# Proximity partners of Prohibitin-2 (PHB2) identified by BioID in human cultured cells (rows 1–276 of 552)

Prohibitin-2 (PHB2) forms ring complexes with prohibitin-1 in the mitochondrial inner membrane and also acts as a mitophagy receptor. Human cultured cells expressed PHB2 fused to the promiscuous biotin ligase BirA* with a Flag tag, induced with tetracycline and fed biotin. Biotinylated proteins were captured from whole-cell lysates on streptavidin and compared with pull-downs from cells expressing BirA*-Flag alone.

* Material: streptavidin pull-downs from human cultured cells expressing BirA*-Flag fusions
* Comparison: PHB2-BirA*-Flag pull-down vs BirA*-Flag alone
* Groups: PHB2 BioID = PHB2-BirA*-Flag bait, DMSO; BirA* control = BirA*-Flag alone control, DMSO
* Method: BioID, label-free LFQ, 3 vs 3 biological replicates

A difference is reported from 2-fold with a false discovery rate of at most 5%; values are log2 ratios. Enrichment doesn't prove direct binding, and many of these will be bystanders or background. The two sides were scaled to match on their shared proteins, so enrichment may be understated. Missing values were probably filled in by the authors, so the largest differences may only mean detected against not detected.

Of 2144 proteins tested, 552 were enriched.

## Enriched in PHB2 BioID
Symbol	Protein	Log2 ratio	Same direction in
CLPB	Mitochondrial disaggregase	+8.5	3/3
NDUFA8	NADH dehydrogenase [ubiquinone] 1 alpha subcomplex subunit 8	+8.2	3/3
DIABLO	Diablo IAP-binding mitochondrial protein	+7.8	3/3
COA7	Cytochrome c oxidase assembly factor 7	+7.2	3/3
CKMT1A	Creatine kinase U-type, mitochondrial	+6.9	3/3
PHB2	Prohibitin-2	+6.5	3/3
CPOX	Oxygen-dependent coproporphyrinogen-III oxidase, mitochondrial	+6.4	3/3
MIX23	Protein MIX23	+6.2	3/3
PHB1	Prohibitin 1	+6.0	3/3
RPL39P5/RPL39	Putative ribosomal protein eL39-like 5	+5.9	3/3
STOML2	Stomatin-like protein 2, mitochondrial	+5.8	3/3
IARS2	Isoleucine--tRNA ligase, mitochondrial	+5.5	3/3
TIMM13	Mitochondrial import inner membrane translocase subunit Tim13	+5.5	3/3
HMGN4	High mobility group nucleosome-binding domain-containing protein 4	+5.4	3/3
OCIAD1	OCIA domain-containing protein 1	+5.3	3/3
COX15	Heme A synthase COX15	+5.3	3/3
FLOT1	Flotillin-1	+5.3	3/3
C19orf53	Leydig cell tumor 10 kDa protein homolog	+5.0	3/3
NHERF2	Na(+)/H(+) exchange regulatory cofactor NHE-RF2	+4.9	3/3
MANF	Mesencephalic astrocyte-derived neurotrophic factor	+4.9	3/3
IMMT	MICOS complex subunit MIC60	+4.9	3/3
AK2	Adenylate kinase 2, mitochondrial	+4.6	3/3
ATP5PB	ATP synthase peripheral stalk subunit b, mitochondrial	+4.4	3/3
TFAM	Transcription factor A, mitochondrial	+4.4	3/3
ACOT13	Acyl-coenzyme A thioesterase 13	+4.4	3/3
DNAJC11	DnaJ homolog subfamily C member 11	+4.2	3/3
DAD1	Dolichyl-diphosphooligosaccharide--protein glycosyltransferase subunit DAD1	+4.2	3/3
MRPL55	Large ribosomal subunit protein mL55	+4.1	3/3
NLE1	Notchless protein homolog 1	+4.0	3/3
NDUFAF2	NADH dehydrogenase [ubiquinone] 1 alpha subcomplex assembly factor 2	+3.9	3/3
TTC19	Tetratricopeptide repeat protein 19, mitochondrial	+3.9	3/3
FLOT2	Flotillin-2	+3.9	3/3
MDH2	Malate dehydrogenase, mitochondrial	+3.9	3/3
HMGA2	High mobility group protein HMGI-C	+3.8	3/3
NDUFS2	NADH dehydrogenase [ubiquinone] iron-sulfur protein 2, mitochondrial	+3.8	3/3
UTP11	Probable U3 small nucleolar RNA-associated protein 11	+3.7	3/3
CS	Citrate synthase, mitochondrial	+3.6	3/3
NSUN5	28S rRNA (cytosine-C(5))-methyltransferase	+3.5	3/3
SURF6	Surfeit locus protein 6	+3.4	3/3
NDUFS5	NADH dehydrogenase [ubiquinone] iron-sulfur protein 5	+3.3	3/3
PRPS1	Ribose-phosphate pyrophosphokinase 1	+3.3	3/3
HSPE1	10 kDa heat shock protein, mitochondrial	+3.3	3/3
AIFM1	Apoptosis-inducing factor 1, mitochondrial	+3.2	3/3
LANCL1	Glutathione S-transferase LANCL1	+3.2	3/3
PPIB	Peptidyl-prolyl cis-trans isomerase B	+3.2	3/3
MCCC2	Methylcrotonoyl-CoA carboxylase beta chain, mitochondrial	+3.1	3/3
ARRDC1	Arrestin domain-containing protein 1	+3.1	3/3
PC	Pyruvate carboxylase, mitochondrial	+3.1	3/3
MAPK13	Mitogen-activated protein kinase 13	+3.1	3/3
NDUFA5	NADH dehydrogenase [ubiquinone] 1 alpha subcomplex subunit 5	+3.1	3/3
PYCR1	Pyrroline-5-carboxylate reductase 1, mitochondrial	+3.0	3/3
COX5A	Cytochrome c oxidase subunit 5A, mitochondrial	+3.0	3/3
PLCB3	1-phosphatidylinositol 4,5-bisphosphate phosphodiesterase beta-3	+2.9	3/3
CRAT	Carnitine O-acetyltransferase	+2.9	3/3
WDR46	WD repeat-containing protein 46	+2.9	3/3
NCOA5	Nuclear receptor coactivator 5	+2.9	3/3
IDH2	Isocitrate dehydrogenase [NADP], mitochondrial	+2.8	3/3
ISG20L2	Interferon-stimulated 20 kDa exonuclease-like 2	+2.8	3/3
PCCA	Propionyl-CoA carboxylase alpha chain, mitochondrial	+2.8	3/3
ETFA	Electron transfer flavoprotein subunit alpha, mitochondrial	+2.8	3/3
ANAPC10	Anaphase-promoting complex subunit 10	+2.8	3/3
SMU1	WD40 repeat-containing protein SMU1	+2.8	3/3
HAX1	HCLS1-associated protein X-1	+2.7	3/3
TMED10	Transmembrane emp24 domain-containing protein 10	+2.7	3/3
NCLN	BOS complex subunit NCLN	+2.7	3/3
NDUFS1	NADH-ubiquinone oxidoreductase 75 kDa subunit, mitochondrial	+2.7	3/3
MRPS15	Small ribosomal subunit protein uS15m	+2.7	3/3
OARD1	ADP-ribose glycohydrolase OARD1	+2.7	3/3
NDUFA10	NADH dehydrogenase [ubiquinone] 1 alpha subcomplex subunit 10, mitochondrial	+2.6	3/3
HMGB2	High mobility group protein B2	+2.6	3/3
MCCC1	Methylcrotonoyl-CoA carboxylase subunit alpha, mitochondrial	+2.6	3/3
RAMAC	RNA guanine-N7 methyltransferase activating subunit	+2.6	3/3
PCCB	Propionyl-CoA carboxylase beta chain, mitochondrial	+2.6	3/3
RPL38	Large ribosomal subunit protein eL38	+2.5	3/3
UTP15	U3 small nucleolar RNA-associated protein 15 homolog	+2.5	3/3
GTPBP10	GTP-binding protein 10	+2.5	3/3
PACSIN3	Protein kinase C and casein kinase substrate in neurons protein 3	+2.5	3/3
PITHD1	PITH domain-containing protein 1	+2.5	3/3
EIF4E	Eukaryotic translation initiation factor 4E	+2.5	3/3
NOP16	Nucleolar protein 16	+2.5	3/3
MRTO4	mRNA turnover protein 4 homolog	+2.5	3/3
RPS29	Small ribosomal subunit protein uS14	+2.5	3/3
CHCHD3	MICOS complex subunit MIC19	+2.4	3/3
IBA57	Iron-sulfur cluster assembly factor IBA57, mitochondrial	+2.4	3/3
ACACA	Acetyl-CoA carboxylase 1	+2.4	3/3
MAP2K2	Dual specificity mitogen-activated protein kinase kinase 2	+2.4	3/3
MYH10	Myosin-10	+2.4	3/3
NOL7	U3 small nucleolar RNA-associated protein NOL7	+2.4	3/3
RAB5A	Ras-related protein Rab-5A	+2.4	3/3
MRPS11	Small ribosomal subunit protein uS11m	+2.4	3/3
RPS19BP1	Active regulator of SIRT1	+2.4	3/3
ATP5MK	ATP synthase F(0) complex subunit k, mitochondrial	+2.4	3/3
MOGS	Mannosyl-oligosaccharide glucosidase	+2.4	3/3
SELENOH	Selenoprotein H	+2.4	3/3
HSD17B4	Peroxisomal multifunctional enzyme type 2	+2.3	3/3
LMNB2	Lamin-B2	+2.3	3/3
PSMD14	26S proteasome non-ATPase regulatory subunit 14	+2.3	3/3
MRPL48	Large ribosomal subunit protein mL48	+2.3	3/3
ZNF691	Zinc finger protein 691	+2.3	3/3
TRIAP1	TP53-regulated inhibitor of apoptosis 1	+2.3	3/3
MACF1	Microtubule-actin cross-linking factor 1, isoforms 1/2/3/4/5	+2.3	3/3
ATAD3A	ATPase family AAA domain-containing protein 3A	+2.3	3/3
DERPC	Decreased expression in renal and prostate cancer protein	+2.3	3/3
RPL36	Large ribosomal subunit protein eL36	+2.3	3/3
PRPF38B	Pre-mRNA-splicing factor 38B	+2.3	3/3
DCAF13	DDB1- and CUL4-associated factor 13	+2.3	3/3
METTL17	Ribosome assembly protein METTL17, mitochondrial	+2.3	3/3
RALY	RNA-binding protein Raly	+2.3	3/3
MCM5	DNA replication licensing factor MCM5	+2.2	3/3
ABCB10	ATP-binding cassette sub-family B member 10, mitochondrial	+2.2	3/3
SLC25A13	Electrogenic aspartate/glutamate antiporter SLC25A13, mitochondrial	+2.2	3/3
AFG3L2	Mitochondrial inner membrane m-AAA protease component AFG3L2	+2.2	3/3
SCP2	Sterol carrier protein 2	+2.2	3/3
RPL18A	Large ribosomal subunit protein eL20	+2.2	3/3
SLC25A12	Electrogenic aspartate/glutamate antiporter SLC25A12, mitochondrial	+2.2	3/3
COLGALT1	Procollagen galactosyltransferase 1	+2.2	3/3
RPL36AL/RPL36A	Ribosomal protein eL42-like	+2.2	3/3
NF2	Merlin	+2.2	3/3
IDUA	Alpha-L-iduronidase	+2.2	3/3
PUM3	Pumilio homolog 3	+2.2	3/3
SAMM50	Sorting and assembly machinery component 50 homolog	+2.2	3/3
PDCD11	Protein RRP5 homolog	+2.2	3/3
NDUFA13	NADH dehydrogenase [ubiquinone] 1 alpha subcomplex subunit 13	+2.1	3/3
SETD3	Actin-histidine N-methyltransferase	+2.1	3/3
DHFR	Dihydrofolate reductase	+2.1	3/3
CSTF1	Cleavage stimulation factor subunit 1	+2.1	3/3
SLC25A6	ADP/ATP translocase 3	+2.1	3/3
LMNA	Prelamin-A/C	+2.1	3/3
RPS16	Small ribosomal subunit protein uS9	+2.1	3/3
CYCS	Cytochrome c	+2.1	3/3
HMMR	Hyaluronan mediated motility receptor	+2.1	3/3
RPS25	Small ribosomal subunit protein eS25	+2.1	3/3
RBM14	RNA-binding protein 14	+2.1	3/3
YRDC	Threonylcarbamoyl-AMP synthase	+2.1	3/3
MAZ	Myc-associated zinc finger protein	+2.1	3/3
FAU	Ubiquitin-like FUBI-ribosomal protein eS30 fusion protein	+2.1	3/3
RBM28	RNA-binding protein 28	+2.1	3/3
BUD23	18S rRNA (guanine-N(7))-methyltransferase	+2.1	3/3
UBA52/RPS27A/UBB/…	Ubiquitin-ribosomal protein eL40 fusion protein	+2.1	3/3
RPL34	Large ribosomal subunit protein eL34	+2.1	3/3
UBE2I	SUMO-conjugating enzyme UBC9	+2.1	3/3
MID1	E3 ubiquitin-protein ligase Midline-1	+2.1	3/3
MPC2	Mitochondrial pyruvate carrier 2	+2.1	3/3
UQCRQ	Cytochrome b-c1 complex subunit 8	+2.1	3/3
TP53RK	EKC/KEOPS complex subunit TP53RK	+2.1	3/3
SRSF3	Serine/arginine-rich splicing factor 3	+2.0	3/3
ECHS1	Enoyl-CoA hydratase, mitochondrial	+2.0	3/3
RPL18	Large ribosomal subunit protein eL18	+2.0	3/3
H2AC20/H2AC18	Histone H2A type 2-C	+2.0	3/3
MRPL46	Large ribosomal subunit protein mL46	+2.0	3/3
TOMM70	Mitochondrial import receptor subunit TOM70	+2.0	3/3
ATP5PO	ATP synthase peripheral stalk subunit OSCP, mitochondrial	+2.0	3/3
RPL21	Large ribosomal subunit protein eL21	+2.0	3/3
H2BC21/H2BC3/H2BC17/…	Histone H2B type 2-E	+2.0	3/3
SPTAN1	Spectrin alpha chain, non-erythrocytic 1	+2.0	3/3
ASS1	Argininosuccinate synthase	+2.0	3/3
DIMT1	Dimethyladenosine transferase	+2.0	3/3
CSRP2	Cysteine and glycine-rich protein 2	+2.0	3/3
RPL13	Large ribosomal subunit protein eL13	+2.0	3/3
SLC2A1	Solute carrier family 2, facilitated glucose transporter member 1	+2.0	3/3
RPL35	Large ribosomal subunit protein uL29	+2.0	3/3
UNG	Uracil-DNA glycosylase	+2.0	3/3
SHOC2	Leucine-rich repeat protein SHOC-2	+2.0	3/3
MRPL16	Large ribosomal subunit protein uL16m	+2.0	3/3
TRA2A	Transformer-2 protein homolog alpha	+2.0	3/3
MRRF	Ribosome-recycling factor, mitochondrial	+2.0	3/3
NDUFS8	NADH dehydrogenase [ubiquinone] iron-sulfur protein 8, mitochondrial	+2.0	3/3
GLUD1	Glutamate dehydrogenase 1, mitochondrial	+1.9	3/3
MRPS34	Small ribosomal subunit protein mS34	+1.9	3/3
CHID1	Chitinase domain-containing protein 1	+1.9	3/3
LRRC47	Leucine-rich repeat-containing protein 47	+1.9	3/3
RRP1	Ribosomal RNA processing protein 1 homolog A	+1.9	3/3
UTP18	U3 small nucleolar RNA-associated protein 18 homolog	+1.9	3/3
COX5B	Cytochrome c oxidase subunit 5B, mitochondrial	+1.9	3/3
ARL2	ADP-ribosylation factor-like protein 2	+1.9	3/3
RPS18	Small ribosomal subunit protein uS13	+1.9	3/3
NME4	Nucleoside diphosphate kinase, mitochondrial	+1.9	3/3
H2AZ2/H2AZ1	Histone H2A.V	+1.9	3/3
ATP5ME	ATP synthase F(0) complex subunit e, mitochondrial	+1.9	3/3
SLC25A5	ADP/ATP translocase 2	+1.9	3/3
SLC25A4	ADP/ATP translocase 1	+1.9	3/3
RPL27	Large ribosomal subunit protein eL27	+1.9	3/3
H3C15/H3-3A/H3C1/…	Histone H3.2	+1.9	3/3
IKBIP	Inhibitor of nuclear factor kappa-B kinase-interacting protein	+1.9	3/3
NDUFA9	NADH dehydrogenase [ubiquinone] 1 alpha subcomplex subunit 9, mitochondrial	+1.9	3/3
HNRNPLL	Heterogeneous nuclear ribonucleoprotein L-like	+1.9	3/3
RNMT	mRNA cap guanine-N(7) methyltransferase	+1.9	3/3
POGLUT1	Protein O-glucosyltransferase 1	+1.9	3/3
APEX1	DNA repair nuclease/redox regulator APEX1	+1.9	3/3
PAK1IP1	p21-activated protein kinase-interacting protein 1	+1.9	3/3
NDUFV2	NADH dehydrogenase [ubiquinone] flavoprotein 2, mitochondrial	+1.9	3/3
SUCLG1	Succinate--CoA ligase [ADP/GDP-forming] subunit alpha, mitochondrial	+1.9	3/3
NSA2	Ribosome biogenesis protein NSA2 homolog	+1.9	3/3
THEM6	Protein THEM6	+1.9	3/3
AUH	Methylglutaconyl-CoA hydratase, mitochondrial	+1.9	3/3
SEC24C	Protein transport protein Sec24C	+1.9	3/3
RCC1	Regulator of chromosome condensation	+1.9	3/3
PTDSS1	Phosphatidylserine synthase 1	+1.9	3/3
LMNB1	Lamin-B1	+1.9	3/3
DDOST	Dolichyl-diphosphooligosaccharide--protein glycosyltransferase 48 kDa subunit	+1.9	3/3
CHTOP	Chromatin target of PRMT1 protein	+1.8	3/3
RPL32	Large ribosomal subunit protein eL32	+1.8	3/3
TRIM2	Tripartite motif-containing protein 2	+1.8	3/3
RPS28	Small ribosomal subunit protein eS28	+1.8	3/3
GOLGA2	Golgin subfamily A member 2	+1.8	3/3
SPOUT1	28S rRNA (uridine-N(3))-methyltransferase	+1.8	3/3
SNU13	NHP2-like protein 1	+1.8	3/3
MRPL40	Large ribosomal subunit protein mL40	+1.8	3/3
CCDC86	Coiled-coil domain-containing protein 86	+1.8	3/3
RHOT2	Mitochondrial Rho GTPase 2	+1.8	3/3
PIN4	Peptidyl-prolyl cis-trans isomerase NIMA-interacting 4	+1.8	3/3
NDUFV1	NADH dehydrogenase [ubiquinone] flavoprotein 1, mitochondrial	+1.8	3/3
PRDX3	Thioredoxin-dependent peroxide reductase, mitochondrial	+1.8	3/3
CSTB	Cystatin-B	+1.8	3/3
FYTTD1	UAP56-interacting factor	+1.8	3/3
LRRC59	Leucine-rich repeat-containing protein 59	+1.8	3/3
TIMM44	Mitochondrial import inner membrane translocase subunit TIM44	+1.8	3/3
RPS13	Small ribosomal subunit protein uS15	+1.8	3/3
NDUFA12	NADH dehydrogenase [ubiquinone] 1 alpha subcomplex subunit 12	+1.8	3/3
MRPL14	Large ribosomal subunit protein uL14m	+1.8	3/3
SGPL1	Sphingosine-1-phosphate lyase 1	+1.8	3/3
POLDIP3	Polymerase delta-interacting protein 3	+1.8	3/3
ZNF326	DBIRD complex subunit ZNF326	+1.8	3/3
NOP14	Nucleolar protein 14	+1.8	3/3
NDUFS3	NADH dehydrogenase [ubiquinone] iron-sulfur protein 3, mitochondrial	+1.8	3/3
H1-4	Histone H1.4	+1.8	3/3
RPL24	Large ribosomal subunit protein eL24	+1.8	3/3
ENDOG	Endonuclease G, mitochondrial	+1.8	3/3
PDK3	[Pyruvate dehydrogenase (acetyl-transferring)] kinase isozyme 3, mitochondrial	+1.8	3/3
RPF2	Ribosome production factor 2 homolog	+1.8	3/3
TXLNA	Alpha-taxilin	+1.8	3/3
RPL7A	Large ribosomal subunit protein eL8	+1.8	3/3
SPTBN1	Spectrin beta chain, non-erythrocytic 1	+1.8	3/3
MSN	Moesin	+1.8	3/3
EMC3	ER membrane protein complex subunit 3	+1.8	3/3
ITPR3	Inositol 1,4,5-trisphosphate-gated calcium channel ITPR3	+1.7	3/3
FAM98B	Protein FAM98B	+1.7	3/3
RSL1D1	Ribosomal L1 domain-containing protein 1	+1.7	3/3
RPL13A	Large ribosomal subunit protein uL13	+1.7	3/3
RPL19	Large ribosomal subunit protein eL19	+1.7	3/3
MTHFD1L	Monofunctional C1-tetrahydrofolate synthase, mitochondrial	+1.7	3/3
THYN1	Thymocyte nuclear protein 1	+1.7	3/3
NUP210	Nuclear pore membrane glycoprotein 210	+1.7	3/3
RPL14	Large ribosomal subunit protein eL14	+1.7	3/3
TXLNG	Gamma-taxilin	+1.7	3/3
CIRBP	Cold-inducible RNA-binding protein	+1.7	3/3
FKBP3	Peptidyl-prolyl cis-trans isomerase FKBP3	+1.7	3/3
RPS26/RPS26P11	Small ribosomal subunit protein eS26	+1.7	3/3
EWSR1	RNA-binding protein EWS	+1.7	3/3
RRP12	RRP12-like protein	+1.7	3/3
STT3A	Dolichyl-diphosphooligosaccharide--protein glycosyltransferase subunit STT3A	+1.7	3/3
SLC25A11	Mitochondrial 2-oxoglutarate/malate carrier protein	+1.7	3/3
RPS4X	Small ribosomal subunit protein eS4, X isoform	+1.7	3/3
NIBAN2	Protein Niban 2	+1.7	3/3
SAFB	Scaffold attachment factor B1	+1.7	3/3
DDX6	Probable ATP-dependent RNA helicase DDX6	+1.7	3/3
RBM3	RNA-binding protein 3	+1.7	3/3
DEK	Protein DEK	+1.7	3/3
LCLAT1	Lysocardiolipin acyltransferase 1	+1.7	3/3
NFXL1	NF-X1-type zinc finger protein NFXL1	+1.7	3/3
MCM2	DNA replication licensing factor MCM2	+1.7	3/3
RPS9	Small ribosomal subunit protein uS4	+1.7	3/3
CLTC	Clathrin heavy chain 1	+1.7	3/3
MORF4L2	Mortality factor 4-like protein 2	+1.7	3/3
RNF40	E3 ubiquitin-protein ligase BRE1B	+1.7	3/3
BUB3	Mitotic checkpoint protein BUB3	+1.7	3/3
SLC1A3	Excitatory amino acid transporter 1	+1.7	3/3
SLC25A1	Tricarboxylate transport protein, mitochondrial	+1.7	3/3
RPL30	Large ribosomal subunit protein eL30	+1.7	3/3
HNRNPC	Heterogeneous nuclear ribonucleoproteins C1/C2	+1.7	3/3
GNAS	Guanine nucleotide-binding protein G(s) subunit alpha isoforms short	+1.6	3/3
LRPPRC	Leucine-rich PPR motif-containing protein, mitochondrial	+1.6	3/3
RPL12	Large ribosomal subunit protein uL11	+1.6	3/3
RPL10	Large ribosomal subunit protein uL16	+1.6	3/3
DDX47	Probable ATP-dependent RNA helicase DDX47	+1.6	3/3
BCKDK	Branched-chain alpha-ketoacid dehydrogenase kinase	+1.6	3/3

Most strongly enriched are inner-membrane and intermembrane-space proteins, including PHB2's known partners prohibitin-1 and stomatin-like protein 2, the cristae organizer MIC60 (IMMT), TIM13 and the disaggregase CLPB. Some ribosomal proteins also rise with the bait, and because whole-cell lysate was used these may reflect PHB2 outside mitochondria or nonspecific capture.